Small acidic protein (SMAP) in Gallus gallus

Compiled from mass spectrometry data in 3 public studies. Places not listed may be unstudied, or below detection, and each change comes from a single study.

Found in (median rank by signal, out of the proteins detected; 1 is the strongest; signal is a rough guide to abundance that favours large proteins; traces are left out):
- midbrain  no. 2300 of 5800 (1 study)
- DT40 cells  no. 2900 of 6100 (1 study)

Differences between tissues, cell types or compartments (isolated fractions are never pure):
- migrasomes (collagen) vs cell body — Gallus gallus embryo cells — 2.4-fold lower (n=3)
- migrasomes (trypsin) vs cell body — Gallus gallus embryo cells — 2.5-fold lower (n=2)